**Proteins of human serum clotted without separation gel, digested with the iST kit and measured by DIA on a Q Exactive HF-X**

Blood from healthy volunteers was allowed to clot in plain tubes without a separation gel, and the serum from several donors was pooled. Clotting converts fibrinogen into a fibrin clot and activates platelets, so serum differs from plasma in coagulation-related proteins and in material released from platelets. Proteins were digested in a single-tube kit without depletion and measured by data-independent acquisition on an Orbitrap instrument.

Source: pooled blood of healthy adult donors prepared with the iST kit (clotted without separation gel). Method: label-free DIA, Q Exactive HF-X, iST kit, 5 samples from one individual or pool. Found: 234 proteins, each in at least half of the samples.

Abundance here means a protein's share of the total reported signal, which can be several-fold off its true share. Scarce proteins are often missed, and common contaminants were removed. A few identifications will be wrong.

gene	protein_id	name	abundance (%)
ALB	P02768	Albumin	31
IGHG1	P01857	Immunoglobulin heavy constant gamma 1	11
P0DOX7	P0DOX7	Immunoglobulin kappa light chain	6
APOA1	P02647	Apolipoprotein A-I	5.5
IGKC	P01834	Immunoglobulin kappa constant	5
IGLL5	B9A064	Immunoglobulin lambda-like polypeptide 5	4
IGHG4	P01861	Immunoglobulin heavy constant gamma 4	2.5
IGLC2/IGLC3	P0DOY2	Immunoglobulin lambda constant 2	2.4
HP	P00738	Haptoglobin	2.1
IGHA1	P01876	Immunoglobulin heavy constant alpha 1	1.9
A2M	P01023	Alpha-2-macroglobulin	1.9
APOA2	P02652	Apolipoprotein A-II	1.7
TF	P02787	Serotransferrin	1.7
SERPINA1	P01009	Alpha-1-antitrypsin	1.6
HPX	P02790	Hemopexin	1.3
C3	P01024	Complement C3	1.3
IGHG2	P01859	Immunoglobulin heavy constant gamma 2	1.1
ORM1	P02763	Alpha-1-acid glycoprotein 1	1.1
TTR	P02766	Transthyretin	0.99
IGKV3-20	P01619	Immunoglobulin kappa variable 3-20	0.93
IGLC7	A0M8Q6	Immunoglobulin lambda constant 7	0.92
CP	P00450	Ceruloplasmin	0.61
APOC3	P02656	Apolipoprotein C-III	0.58
VTN	P04004	Vitronectin	0.43
SERPING1	P05155	Plasma protease C1 inhibitor	0.4
APOC1	P02654	Apolipoprotein C-I	0.39
SERPINA3	P01011	Alpha-1-antichymotrypsin	0.39
IGHM	P01871	Immunoglobulin heavy constant mu	0.34
GC	P02774	Vitamin D-binding protein	0.33
CLU	P10909	Clusterin	0.31
KNG1	P01042	Kininogen-1	0.3
C4B	P0C0L5	Complement C4-B	0.29
APOB	P04114	Apolipoprotein B-100	0.29
IGKV3-11	P04433	Immunoglobulin kappa variable 3-11	0.28
CFB	P00751	Complement factor B	0.27
ORM2	P19652	Alpha-1-acid glycoprotein 2	0.26
C4BPA	P04003	C4b-binding protein alpha chain	0.25
HBB	P68871	Hemoglobin subunit beta	0.25
IGKV2-29	A2NJV5	Immunoglobulin kappa variable 2-29	0.24
ITIH2	P19823	Inter-alpha-trypsin inhibitor heavy chain H2	0.23
APOA4	P06727	Apolipoprotein A-IV	0.22
IGHV3-15	A0A0B4J1V0	Immunoglobulin heavy variable 3-15	0.22
SERPINC1	P01008	Antithrombin-III	0.21
ITIH4	Q14624	Inter-alpha-trypsin inhibitor heavy chain H4	0.2
AZGP1	P25311	Zinc-alpha-2-glycoprotein	0.19
A1BG	P04217	Alpha-1B-glycoprotein	0.19
HRG	P04196	Histidine-rich glycoprotein	0.19
AHSG	P02765	Alpha-2-HS-glycoprotein	0.19
PON1	P27169	Serum paraoxonase/arylesterase 1	0.18
PLG	P00747	Plasminogen	0.18
APOE	P02649	Apolipoprotein E	0.18
AGT	P01019	Angiotensinogen	0.17
IGLV3-21	P80748	Immunoglobulin lambda variable 3-21	0.16
APOH	P02749	Beta-2-glycoprotein 1	0.16
F2	P00734	Prothrombin	0.15
APOD	P05090	Apolipoprotein D	0.15
CFH	P08603	Complement factor H	0.15
LRG1	P02750	Leucine-rich alpha-2-glycoprotein	0.14
FN1	P02751	Fibronectin	0.14
APOC2	P02655	Apolipoprotein C-II	0.14
SERPINF2	P08697	Alpha-2-antiplasmin	0.12
APCS	P02743	Serum amyloid P-component	0.12
IGKV1-5	P01602	Immunoglobulin kappa variable 1-5	0.12
ITIH1	P19827	Inter-alpha-trypsin inhibitor heavy chain H1	0.11
C4A	P0C0L4	Complement C4-A	0.11
IGHV3-7	P01780	Immunoglobulin heavy variable 3-7	0.11
IGHV3-30/IGHV3-30-5	P01768	Immunoglobulin heavy variable 3-30	0.1
AMBP	P02760	Protein AMBP	0.1
JCHAIN	P01591	Immunoglobulin J chain	0.1
C9	P02748	Complement component C9	0.094
IGHV3-49	A0A0A0MS15	Immunoglobulin heavy variable 3-49	0.092
P0DOX2	P0DOX2	Immunoglobulin alpha-2 heavy chain	0.089
GSN	P06396	Gelsolin	0.089
HBA1	P69905	Hemoglobin subunit alpha	0.082
C1QA	P02745	Complement C1q subcomponent subunit A	0.079
APOM	O95445	Apolipoprotein M	0.076
IGHV4-38-2	P0DP08	Immunoglobulin heavy variable 4-38-2	0.07
RBP4	P02753	Retinol-binding protein 4	0.07
SERPIND1	P05546	Heparin cofactor 2	0.069
C5	P01031	Complement C5	0.067
PPBP	P02775	Platelet basic protein	0.067
IGLV3-25	P01717	Immunoglobulin lambda variable 3-25	0.065
SERPINA6	P08185	Corticosteroid-binding globulin	0.065
IGHG3	P01860	Immunoglobulin heavy constant gamma 3	0.064
C1S	P09871	Complement C1s subcomponent	0.063
C1QC	P02747	Complement C1q subcomponent subunit C	0.06
IGHV5-51	A0A0C4DH38	Immunoglobulin heavy variable 5-51	0.059
PROS1	P07225	Vitamin K-dependent protein S	0.056
AFM	P43652	Afamin	0.056
IGHV6-1	A0A0B4J1U7	Immunoglobulin heavy variable 6-1	0.052
IGHV3-74	A0A0B4J1X5	Immunoglobulin heavy variable 3-74	0.052
IGHV2-70D	A0A0C4DH43	Immunoglobulin heavy variable 2-70D	0.05
IGKV4-1	P06312	Immunoglobulin kappa variable 4-1	0.05
CD5L	O43866	CD5 antigen-like	0.044
IGKV2-28/IGKV2D-28	A0A075B6P5	Immunoglobulin kappa variable 2-28	0.042
SAA4	P35542	Serum amyloid A-4 protein	0.042
KLKB1	P03952	Plasma kallikrein	0.042
LUM	P51884	Lumican	0.038
IGLV1-47	P01700	Immunoglobulin lambda variable 1-47	0.038
IGFALS	P35858	Insulin-like growth factor-binding protein complex acid labile subunit	0.037
PZP	P20742	Pregnancy zone protein	0.037
APOL1	O14791	Apolipoprotein L1	0.036
SERPINF1	P36955	Pigment epithelium-derived factor	0.036
C1R	P00736	Complement C1r subcomponent	0.035
HPR	P00739	Haptoglobin-related protein	0.034
IGHD	P01880	Immunoglobulin heavy constant delta	0.034
SERPINA4	P29622	Kallistatin	0.032
CFI	P05156	Complement factor I	0.032
IGKV2D-24/IGKV2-24	A0A075B6R9	Probable non-functional immunoglobulin kappa variable 2D-24	0.03
C6	P13671	Complement component C6	0.03
C1QB	P02746	Complement C1q subcomponent subunit B	0.029
F12	P00748	Coagulation factor XII	0.029
ITIH3	Q06033	Inter-alpha-trypsin inhibitor heavy chain H3	0.029
CPN2	P22792	Carboxypeptidase N subunit 2	0.028
MASP1	P48740	Mannan-binding lectin serine protease 1	0.027
IGLV7-46	A0A075B6I9	Immunoglobulin lambda variable 7-46	0.027
SERPINA7	P05543	Thyroxine-binding globulin	0.026
IGLV3-19	P01714	Immunoglobulin lambda variable 3-19	0.025
CLEC3B	P05452	Tetranectin	0.025
IGHV4-4	A0A075B6R2	Immunoglobulin heavy variable 4-4	0.025
LPA	P08519	Apolipoprotein(a)	0.024
CFHR1	Q03591	Complement factor H-related protein 1	0.023
CPB2	Q96IY4	Carboxypeptidase B2	0.023
C8B	P07358	Complement component C8 beta chain	0.023
IGLV1-51	P01701	Immunoglobulin lambda variable 1-51	0.023
BTD	P43251	Biotinidase	0.022
IGLV8-61	A0A075B6I0	Immunoglobulin lambda variable 8-61	0.022
IGLV3-9	A0A075B6K5	Immunoglobulin lambda variable 3-9	0.021
C4BPB	P20851	C4b-binding protein beta chain	0.021
FCN3	O75636	Ficolin-3	0.02
THBS1	P07996	Thrombospondin-1	0.02
SELENOP	P49908	Selenoprotein P	0.019
C7	P10643	Complement component C7	0.019
IGHV1-69	P01742	Immunoglobulin heavy variable 1-69	0.019
IGKV1-39/IGKV1D-39	P01597	Immunoglobulin kappa variable 1-39	0.019
FETUB	Q9UGM5	Fetuin-B	0.018
IGKV1-27	A0A075B6S5	Immunoglobulin kappa variable 1-27	0.018
PGLYRP2	Q96PD5	N-acetylmuramoyl-L-alanine amidase	0.018
C8G	P07360	Complement component C8 gamma chain	0.018
IGHV5-10-1	A0A0J9YXX1	Immunoglobulin heavy variable 5-10-1	0.017
IGKV3D-15	A0A087WSY6	Immunoglobulin kappa variable 3D-15	0.016
FBLN1	P23142	Fibulin-1	0.016
IGLV6-57	P01721	Immunoglobulin lambda variable 6-57	0.016
F13B	P05160	Coagulation factor XIII B chain	0.016
IGHV2-5	P01817	Immunoglobulin heavy variable 2-5	0.016
GPX3	P22352	Glutathione peroxidase 3	0.016
GPLD1	P80108	Phosphatidylinositol-glycan-specific phospholipase D	0.015
C2	P06681	Complement C2	0.015
CNDP1	Q96KN2	Beta-Ala-His dipeptidase	0.013
C8A	P07357	Complement component C8 alpha chain	0.013
F10	P00742	Coagulation factor X	0.013
IGHV1-18	A0A0C4DH31	Immunoglobulin heavy variable 1-18	0.013
SAA1	P0DJI8	Serum amyloid A-1 protein	0.013
F5	P12259	Coagulation factor V	0.013
PON3	Q15166	Serum paraoxonase/lactonase 3	0.012
BCHE	P06276	Cholinesterase	0.012
IGKV1-17	P01599	Immunoglobulin kappa variable 1-17	0.012
FCN2	Q15485	Ficolin-2	0.011
ECM1	Q16610	Extracellular matrix protein 1	0.011
TGFBI	Q15582	Transforming growth factor-beta-induced protein ig-h3	0.011
MBL2	P11226	Mannose-binding protein C	0.01
IGLL1	P15814	Immunoglobulin lambda-like polypeptide 1	0.01
ATRN	O75882	Attractin	0.0099
ADIPOQ	Q15848	Adiponectin	0.0099
LCAT	P04180	Phosphatidylcholine-sterol acyltransferase	0.0095
HABP2	Q14520	Factor VII-activating protease	0.0089
LBP	P18428	Lipopolysaccharide-binding protein	0.0089
APOC4	P55056	Apolipoprotein C-IV	0.0088
P0DOX3	P0DOX3	Immunoglobulin delta heavy chain	0.0087
CPN1	P15169	Carboxypeptidase N catalytic chain	0.0082
PLTP	P55058	Phospholipid transfer protein	0.0081
C1RL	Q9NZP8	Complement C1r subcomponent-like protein	0.008
IGLV3-10	A0A075B6K4	Immunoglobulin lambda variable 3-10	0.0079
IGLV2-8	P01709	Immunoglobulin lambda variable 2-8	0.0077
PROZ	P22891	Vitamin K-dependent protein Z	0.0075
QSOX1	O00391	Sulfhydryl oxidase 1	0.0075
VWF	P04275	von Willebrand factor	0.0073
SHBG	P04278	Sex hormone-binding globulin	0.0073
HGFAC	Q04756	Hepatocyte growth factor activator serine protease	0.0072
IGFBP3	P17936	Insulin-like growth factor-binding protein 3	0.0069
COMP	P49747	Cartilage oligomeric matrix protein	0.0068
APOF	Q13790	Apolipoprotein F	0.0067
IGLV3-1	P01715	Immunoglobulin lambda variable 3-1	0.0067
PRG4	Q92954	Proteoglycan 4	0.0062
MASP2	O00187	Mannan-binding lectin serine protease 2	0.0061
IGHV2-26	A0A0B4J1V2	Immunoglobulin heavy variable 2-26	0.0059
LGALS3BP	Q08380	Galectin-3-binding protein	0.0059
CFHR3	Q02985	Complement factor H-related protein 3	0.0058
IGKV1-8	A0A0C4DH67	Immunoglobulin kappa variable 1-8	0.0058
IGLV5-45	A0A087WSX0	Immunoglobulin lambda variable 5-45	0.0056
MST1	P26927	Hepatocyte growth factor-like protein	0.0056
SERPINA10	Q9UK55	Protein Z-dependent protease inhibitor	0.0055
SERPINA5	P05154	Plasma serine protease inhibitor	0.0055
CST3	P01034	Cystatin-C	0.005
CDH5	P33151	Cadherin-5	0.0046
PROC	P04070	Vitamin K-dependent protein C	0.0045
F9	P00740	Coagulation factor IX	0.0044
CETP	P11597	Cholesteryl ester transfer protein	0.0044
IGHV2-70	P01814	Immunoglobulin heavy variable 2-70	0.0044
FCGR3B	O75015	Low affinity immunoglobulin gamma Fc region receptor III-B	0.0043
FCGBP	Q9Y6R7	IgGFc-binding protein	0.0041
F11	P03951	Coagulation factor XI	0.0039
APMAP	Q9HDC9	Adipocyte plasma membrane-associated protein	0.0037
CRP	P02741	C-reactive protein	0.0037
LAMP2	P13473	Lysosome-associated membrane glycoprotein 2	0.0036
ACTB/ACTG1	P60709	Actin, cytoplasmic 1	0.0036
CRISP3	P54108	Cysteine-rich secretory protein 3	0.0035
B2M	P61769	Beta-2-microglobulin	0.0034
CD14	P08571	Monocyte differentiation antigen CD14	0.0032
CRTAC1	Q9NQ79	Cartilage acidic protein 1	0.003
CFD	P00746	Complement factor D	0.0028
IL1RAP	Q9NPH3	Interleukin-1 receptor accessory protein	0.0027
CDH13	P55290	Cadherin-13	0.0027
SELL	P14151	L-selectin	0.0026
PCYOX1	Q9UHG3	Prenylcysteine oxidase 1	0.0026
PRDX2	P32119	Peroxiredoxin-2	0.0024
PIGR	P01833	Polymeric immunoglobulin receptor	0.0024
CFHR4	Q92496	Complement factor H-related protein 4	0.0024
DBH	P09172	Dopamine beta-hydroxylase	0.0022
CA1	P00915	Carbonic anhydrase 1	0.0022
VASN	Q6EMK4	Vasorin	0.0021
LCP1	P13796	Plastin-2	0.002
IGLV1-40	P01703	Immunoglobulin lambda variable 1-40	0.0019
IGHV3-35	A0A0C4DH35	Probable non-functional immunoglobulin heavy variable 3-35	0.0018
CAMP	P49913	Cathelicidin antimicrobial peptide	0.0017
MCAM	P43121	Cell surface glycoprotein MUC18	0.0017
GP5	P40197	Platelet glycoprotein V	0.0017
TFRC	P02786	Transferrin receptor protein 1	0.0016
MASP3	MASP3		0.0015
SPARC	P09486	SPARC	0.0014
GP1BA	P07359	Platelet glycoprotein Ib alpha chain	0.0014
IGLV7-43	P04211	Immunoglobulin lambda variable 7-43	0.0013
PLXDC2	Q6UX71	Plexin domain-containing protein 2	0.00071
ANPEP	P15144	Aminopeptidase N	0.00038

Albumin, immunoglobulin chains, apolipoproteins A-I and A-II, haptoglobin and transferrin dominate. The fibrinogen chains are not among the leading proteins, which fits their consumption during clotting. Platelet basic protein and platelet glycoprotein Ib alpha are detected at low levels. The five replicates are repeated preparations of one pool from three donors, so they reflect technical, not biological, variation.